RPT3, 26S proteasome regulatory subunit 6B homolog, Arabidopsis thaliana

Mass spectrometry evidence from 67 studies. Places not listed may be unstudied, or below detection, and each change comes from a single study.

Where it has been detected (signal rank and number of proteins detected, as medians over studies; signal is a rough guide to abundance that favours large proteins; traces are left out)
mature pollen — rank 300 of 3700 (1 study)
cell suspension culture — rank 400 of 4800 (1 study)
cultured cells — rank 430 of 3500 (3 studies, 400 to 470)
root — rank 590 of 5700 (6 studies, 170 to 2100)
leaf epidermis (Arabidopsis thaliana with Fusarium graminearum) — rank 560 of 3600 (1 study)
seedling — rank 590 of 3800 (19 studies, middle half 450 to 670)
embryo — rank 440 of 1900 (1 study)
leaf epidermis — rank 670 of 3700 (1 study)
seed — rank 430 of 1400 (3 studies, 310 to 600)
seedling (Arabidopsis thaliana with Actinacidiphila cocklensis) — rank 560 of 2400 (1 study)
whole plant — rank 800 of 4600 (5 studies, 370 to 1200)
seedling (Arabidopsis thaliana with Actinacidiphila bryophytorum) — rank 580 of 2400 (1 study)
dry seed — rank 640 of 2800 (1 study)
shoot — rank 990 of 4400 (5 studies, 370 to 1400)
leaf — rank 780 of 2500 (15 studies, middle half 680 to 940)
rosette — rank 880 of 3100 (4 studies, 440 to 1400)

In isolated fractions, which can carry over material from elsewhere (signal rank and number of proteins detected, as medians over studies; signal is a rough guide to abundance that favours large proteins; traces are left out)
cultured cells, clathrin-coated vesicles — rank 130 of 3400 (1 study)
cell suspension culture, soluble fraction — rank 270 of 6000 (1 study)
seed, polysomes — rank 280 of 5300 (1 study)
seed, monosomes — rank 450 of 6300 (1 study)
leaf nuclei, nuclear extract — rank 290 of 1600 (1 study)
cotyledon, soluble fraction — rank 350 of 1800 (1 study)
leaf, membranes — rank 420 of 2600 (1 study)
inflorescence, nuclei-enriched extract — rank 520 of 3200 (1 study)

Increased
G. diazotrophicus PAL5 volatiles (21 days) vs no volatiles [roots of Arabidopsis thaliana seedlings]: 2.5× (n=3)
nitrogen starvation vs control with nitrogen, in atg5 knockout [Arabidopsis thaliana plants]: 1.5× (n=4)
nitrogen starvation vs control with nitrogen, in atg7 knockout [Arabidopsis thaliana plants]: 1.6× (n=4)
nitrogen starvation vs control with nitrogen, in atg8 nine-gene mutant [Arabidopsis thaliana plants]: 1.5× (n=4)

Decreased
Cvi-0 vs Col-0, imbibed seeds, monosomal fraction [seeds of Arabidopsis thaliana accession Cvi-0 vs seeds of Arabidopsis thaliana accession Col-0]: 2.4× (n=3)